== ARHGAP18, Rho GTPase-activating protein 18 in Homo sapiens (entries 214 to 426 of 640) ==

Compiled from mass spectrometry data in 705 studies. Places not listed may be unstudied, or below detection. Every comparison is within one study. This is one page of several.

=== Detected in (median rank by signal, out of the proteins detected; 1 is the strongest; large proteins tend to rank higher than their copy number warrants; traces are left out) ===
• blood	#1700 of 3400 (1 study)
• patient-derived tumoroids	#2400 of 6600 (1 study)
• LS180 cells	#3100 of 11000 (1 study)
• COR-L24 cells	#2700 of 8500 (1 study)
• carotid atherosclerotic plaque	#2000 of 4400 (1 study)
• SK-N-SH cells (Homo sapiens with Japanese encephalitis virus)	#1700 of 3200 (1 study)
• glioblastoma cells	#2500 of 7200 (3 studies, 2300 to 3900)
• EGI-1 cells	#2300 of 5800 (1 study)
• HMEC-1 cells	#1700 of 3300 (1 study)
• Hs 578T cells	#2300 of 5600 (2 studies, 1500 to 3000)
• LP-1 cells	#2700 of 8100 (1 study)
• SD-1 cells	#2300 of 5700 (1 study)
• prostate cancer organoids	#2500 of 7100 (1 study)
• occipital artery	#2000 of 4200 (1 study)
• pelvis bone marrow	#2200 of 5500 (1 study)
• cultured adipocytes	#2300 of 6000 (1 study)
• MEG-01 cells	#2600 of 7300 (2 studies, 1600 to 3500)
• MO3.13 cells	#1700 of 3200 (1 study)
• DKFZ-BT40 cells	#2300 of 5600 (1 study)
• HPAF-II cells	#1600 of 2700 (3 studies, 1300 to 1600)
• Caco-2 cells (Homo sapiens with Severe acute respiratory syndrome coronavirus 2)	#2200 of 5100 (4 studies, 1700 to 2900)
• monocyte-derived mature dendritic cells (Homo sapiens with Human alphaherpesvirus 2)	#1900 of 3900 (1 study)
• olfactory mucosa	#1800 of 3300 (1 study)
• epithelium overlying fibroblastic foci	#1600 of 2500 (1 study)
• meibomian gland carcinoma cells	#1900 of 3800 (1 study)
• pancreatic stroma	#2300 of 5300 (1 study)
• HT-1080 cells	#2500 of 6200 (4 studies, 1500 to 2700)
• skull bone marrow	#2100 of 4300 (1 study)
• iPSC-derived astrocytes (Homo sapiens with JC polyomavirus)	#2800 of 7600 (1 study)
• BLM cells	#2800 of 7700 (1 study)
• OECM-1 cells	#2600 of 6700 (1 study)
• SK-BR-3 cells	#2400 of 5700 (2 studies, 1600 to 3200)
• granulosa cells	#2200 of 4600 (3 studies, 1600 to 2400)
• ovarian tumor	#2700 of 7300 (3 studies, 2100 to 4000)
• monocyte-derived mature dendritic cells (Homo sapiens with Human alphaherpesvirus 1)	#2000 of 3900 (1 study)
• blood neutrophils	#2000 of 4000 (5 studies, 1800 to 2400)
• tumor	#2600 of 6200 (1 study)
• BT40 cells	#2200 of 4600 (1 study)
• SCC13 cells	#2100 of 4400 (1 study)
• NUGC-4 cells	#1600 of 2300 (1 study)
• liver metastasis	#2700 of 7000 (1 study)
• iPSC-derived astrocytes	#2700 of 6900 (2 studies, 1600 to 3800)
• MKN45 cells	#1600 of 2400 (1 study)
• uterine fluid	#1600 of 2400 (1 study)
• T47D cells	#2400 of 5200 (4 studies, 1500 to 4200)
• testis	#2500 of 5700 (1 study)
• monocyte-derived mature dendritic cells	#2100 of 3900 (1 study)
• A375 cells	#2700 of 6500 (8 studies, middle half 2200 to 3300)
• fibroblasts (Homo sapiens with human cytomegalovirus)	#2700 of 6600 (1 study)
• A549 cells	#2800 of 6900 (21 studies, middle half 2300 to 3700)
• SK-N-SH cells (Homo sapiens with West Nile virus)	#1900 of 3200 (1 study)
• hepatic stellate cells	#2700 of 6400 (1 study)
• high-grade glioma	#2300 of 4600 (1 study)
• SK-N-SH cells	#1900 of 3300 (1 study)
• ileum	#2000 of 3500 (1 study)
• KBM-7 cells	#2900 of 7500 (1 study)
• K562 cells	#2700 of 6200 (19 studies, middle half 1800 to 3100)
• DAOY cells	#2600 of 5900 (2 studies, 2000 to 3300)
• MM.1S cells	#2500 of 5400 (7 studies, 620 to 3700)
• bronchial epithelial cells	#2300 of 4600 (2 studies, 1400 to 3200)
• MD55A3 cells	#3000 of 7700 (1 study)
• thyroid gland	#2200 of 4100 (2 studies, 2000 to 2400)
• monocytes	#2000 of 3400 (2 studies, 1400 to 2600)
• HFF-1 cells (Homo sapiens with Human betaherpesvirus 5)	#2400 of 5100 (1 study)
• 2-cell embryo	#2700 of 6100 (1 study)
• RD cells	#3000 of 7700 (2 studies, 2600 to 3500)
• mature monocyte-derived dendritic cells (Homo sapiens with human herpesvirus 2)	#2100 of 3800 (1 study)
• U937 cells	#2900 of 6800 (2 studies, 2600 to 3200)
• subcutaneous adipose tissue	#2400 of 4800 (2 studies, 2000 to 2800)
• transplanted colon organoids	#2400 of 4700 (1 study)
• esophagus	#2700 of 5900 (2 studies, 2500 to 2900)
• breast tumor	#2700 of 5800 (2 studies, 2500 to 2800)
• DKFZ-BT66 cells	#2700 of 5700 (1 study)
• iPSC-derived endothelial cells	#2900 of 6700 (1 study)
• SKOV3-IP1 cells	#2800 of 6300 (1 study)
• B cells	#2500 of 4900 (2 studies, 1600 to 3300)
• pancreatic islets	#2400 of 4700 (3 studies, 1400 to 2500)
• neuroepithelial stem cells	#2000 of 3200 (1 study)
• MIA PaCa-2 cells	#3000 of 7000 (3 studies, 1000 to 4500)
• kidney	#2300 of 4200 (4 studies, 2100 to 2600)
• NCI-H2030 cells	#2700 of 5600 (2 studies, 2400 to 3000)
• mature monocyte-derived dendritic cells	#2200 of 3800 (1 study)
• MDA-MB-468 cells	#3000 of 6700 (3 studies, 1700 to 3500)
• NCI-H1975 cells	#3200 of 7900 (1 study)
• ECRF24 cells	#2100 of 3300 (1 study)
• sperm	#3000 of 6800 (2 studies, 2400 to 3700)
• A549 cells (Homo sapiens with Severe acute respiratory syndrome coronavirus 2)	#2500 of 4500 (3 studies, 2000 to 2500)
• HCT-15 cells	#2800 of 5900 (2 studies, 2600 to 3100)
• colon	#2500 of 4400 (5 studies, 1700 to 3400)
• C3A cells	#2200 of 3400 (1 study)
• leukemic stem/progenitor cells	#3300 of 7800 (1 study)
• trophectoderm-like cells	#3500 of 8600 (1 study)
• HSMM-C3 cells	#2400 of 4100 (1 study)
• CD4+CCR6+ T cells	#2700 of 5000 (1 study)
• THP-1 cells	#2700 of 5100 (11 studies, middle half 1400 to 3700)
• bronchial epithelial cells (Homo sapiens with Severe acute respiratory syndrome coronavirus 2)	#2800 of 5400 (1 study)
• MKL-1 cells (Homo sapiens with Merkel cell polyomavirus)	#2400 of 3900 (1 study)
• metastatic pancreatic ductal adenocarcinoma tumor	#3200 of 7000 (1 study)
• skull	#2500 of 4200 (2 studies, 1800 to 3200)
• HL-60 cells	#2900 of 5900 (1 study)
• mature monocyte-derived dendritic cells (Homo sapiens with human herpesvirus 1)	#2400 of 3800 (1 study)
• neutrophils	#2500 of 4100 (2 studies, 2200 to 2700)
• HAP1 cells	#3300 of 7200 (7 studies, 1900 to 4300)
• OKF6/TERT1 cells	#2500 of 4100 (1 study)
• BeWo b30 cells	#2300 of 3400 (1 study)
• Kasumi-1 cells	#2500 of 4200 (1 study)
• colon mucosa	#2600 of 4600 (2 studies, 2400 to 2900)
• Caki-1 cells	#2300 of 3400 (1 study)
• AC16 cells	#3100 of 6500 (2 studies, 2800 to 3500)
• lentoid bodies	#3700 of 8700 (1 study)
• CD8+ CAR-T cells	#3100 of 6400 (1 study)
• EOL-1 cells	#3000 of 5900 (1 study)
• pelvis	#2900 of 5400 (1 study)
• dental pulp stem cells	#2600 of 4400 (1 study)
• SET-2 cells	#3100 of 5900 (1 study)
• T cells	#2800 of 4800 (4 studies, 2100 to 3300)
• GAMG cells	#3400 of 7000 (2 studies, 2400 to 4400)
• embryoid bodies	#3400 of 7200 (1 study)
• HMy2.C1R cells	#3600 of 7700 (1 study)
• low-grade serous ovarian carcinoma cell lines	#3000 of 5500 (1 study)
• SW480 and SW620 cells	#2500 of 3700 (1 study)
• jejunal enteroids	#3400 of 6700 (1 study)
• Ishikawa cells	#3000 of 5400 (2 studies, 2200 to 3800)
• vertebra	#3100 of 5700 (1 study)
• MV4-11 cells	#3500 of 7000 (4 studies, 3300 to 3800)
• H460 cells	#3300 of 6500 (1 study)
• aortic valve	#2600 of 3800 (1 study)
• skeletal muscle	#2900 of 4900 (2 studies, 2600 to 3200)
• osteosarcoma cells	#3600 of 7100 (1 study)
• RKO cells	#3500 of 7000 (3 studies, 3000 to 3600)
• germinal vesicle oocytes	#3300 of 6000 (1 study)
• jejunal enterocytes	#3300 of 6200 (1 study)
• A549 cells (Homo sapiens with Influenza B virus)	#3100 of 5300 (1 study)
• breast	#3400 of 6600 (2 studies, 2200 to 4700)
• A-498 cells	#3600 of 7400 (1 study)
• HEL92.1.7 cells	#3200 of 5800 (1 study)
• prostate cancer cells	#4200 of 9600 (1 study)
• pancreatic cancer cells	#3400 of 6300 (1 study)
• LPS141 cells	#3500 of 6600 (1 study)
• thoracic aorta	#3600 of 6800 (1 study)
• BT-549 cells	#3600 of 7000 (3 studies, 2100 to 4100)
• embryonic stem cells	#4200 of 9000 (1 study)
• RCC4 cells	#3500 of 6300 (1 study)
• CD34+ hematopoietic stem/progenitor cells	#3700 of 7000 (1 study)
• jejunal mucosa	#3600 of 6400 (1 study)
• keratinocytes	#3000 of 4500 (2 studies, 2700 to 3200)
• LNCaP cells	#3900 of 7600 (2 studies, 3700 to 4100)
• H441 cells	#3900 of 7700 (2 studies, 3800 to 4000)
• OVCAR-8 cells	#3600 of 6600 (1 study)
• DU145 cells	#3500 of 6000 (1 study)
• skin	#3200 of 5200 (3 studies, 2200 to 3300)
• BT-474 cells	#3500 of 5800 (4 studies, 1600 to 3900)
• peripheral blood leukemia cells	#3500 of 5800 (1 study)
• KM12 cells	#3400 of 5500 (2 studies, 2600 to 4200)
• HEL cells	#3400 of 5500 (1 study)
• SW480 cells	#4200 of 8200 (4 studies, 720 to 5900)
• colorectal tumor	#3600 of 6100 (3 studies, 2400 to 3900)
• SK-OV-3 cells	#3200 of 4800 (1 study)
• NCI-H292 cells	#3600 of 6000 (1 study)
• PL-21 cells	#3500 of 5700 (1 study)
• U1 cells (Homo sapiens with Human immunodeficiency virus 1)	#3800 of 6400 (1 study)
• OCI-AML2 cells	#3400 of 5200 (2 studies, 3100 to 3700)
• THP-1 cells (Homo sapiens with Semliki Forest virus)	#3300 of 4900 (1 study)
• HEK293 cells	#4200 of 7700 (13 studies, middle half 3400 to 4600)
• KG-1a cells	#3700 of 6000 (1 study)
• KMS-34 cells	#3300 of 4700 (1 study)
• lymphoma cell lines	#4600 of 9100 (1 study)
• SEM cells	#4300 of 8100 (1 study)
• EBC-1 cells	#4000 of 7100 (1 study)
• A431 cells	#4300 of 7900 (1 study)
• U2OS cells	#4400 of 8100 (4 studies, 4000 to 4600)
• HEK293T cells	#4400 of 8100 (7 studies, 2100 to 5800)
• iPSC-derived neurons	#4200 of 7500 (2 studies, 3900 to 4600)
• Capan-2 cells	#3400 of 4900 (1 study)
• LM3 cells	#3600 of 5300 (1 study)
• Huh7 cells (Homo sapiens with Severe acute respiratory syndrome coronavirus 2)	#4300 of 7600 (1 study)
• proximal tubular epithelial cells	#3900 of 6400 (1 study)
• gastric cancer cell lines	#4300 of 7500 (1 study)
• PC-3 cells	#4400 of 7700 (2 studies, 3100 to 5700)
• mobilized peripheral blood CD34+ cells	#4500 of 8300 (1 study)
• PLB-985 cells	#3800 of 5900 (1 study)
• myocardium	#3900 of 6000 (1 study)
• HUVEC-CS cells	#3900 of 5900 (1 study)
• SK-MEL-147 cells	#4500 of 8000 (1 study)
• MCF7 and T47D cells	#4400 of 7400 (1 study)
• MM6 cells	#3900 of 5900 (1 study)
• synovial fibroblasts	#4000 of 6000 (1 study)
• 22Rv1 cells	#4100 of 6200 (2 studies, 3400 to 4800)
• Flp-In T-REx 293 cells	#4700 of 8300 (1 study)
• SKM-1 cells	#4000 of 6000 (1 study)
• iPSC-derived myoblasts	#3900 of 5700 (1 study)
• ME-1 cells	#3900 of 5800 (1 study)
• choroid plexus organoids	#4100 of 6300 (1 study)
• A375R cells	#3900 of 5600 (1 study)
• bone marrow mesenchymal stromal cells	#4000 of 5800 (1 study)
• AML cells	#4200 of 6300 (2 studies)
• K029A cells	#4300 of 6600 (1 study)
• RS4;11 cells	#4000 of 5800 (1 study)
• ML-2 cells	#4100 of 5800 (1 study)
• LS174T cells	#4100 of 6000 (1 study)
• 293T cells	#4600 of 7600 (1 study)
• cultured cancer cells	#4900 of 8300 (1 study)
• 293T cells (Homo sapiens with Severe acute respiratory syndrome coronavirus 2)	#4700 of 7600 (1 study)
• organotypic epidermis	#4400 of 6700 (1 study)
• Merkel cell carcinoma xenograft tumor (Homo sapiens with Mus musculus)	#5700 of 11000 (1 study)
• head and neck squamous cell carcinoma tumor	#5300 of 9200 (1 study)
• LNCaP AI cells	#4600 of 6700 (1 study)
• MCF-7 cells	#4800 of 7400 (7 studies, 2400 to 5800)
• QBI-293 cells	#4700 of 7000 (1 study)
• Ramos cells	#4700 of 6800 (1 study)
• SaOS-2 cells	#4800 of 7000 (1 study)
• iPSC-derived midbrain progenitor cells	#4600 of 6700 (1 study)
• fibroblasts (Homo sapiens with Human betaherpesvirus 5)	#4700 of 6900 (1 study)